Solanum lycopersicum A0A3Q7GMM2 (Large ribosomal subunit protein uL18 C-terminal eukaryotes domain-containing protein)

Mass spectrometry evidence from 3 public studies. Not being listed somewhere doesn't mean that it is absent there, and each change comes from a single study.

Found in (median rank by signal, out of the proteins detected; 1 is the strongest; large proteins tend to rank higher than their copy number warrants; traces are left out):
  stamen [no. 740 of 2100 (1 study)]
  leaf [no. 830 of 2100 (1 study)]

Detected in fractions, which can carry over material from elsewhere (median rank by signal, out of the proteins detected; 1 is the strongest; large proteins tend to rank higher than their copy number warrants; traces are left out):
  phloem exudate [no. 320 of 1900 (1 study)]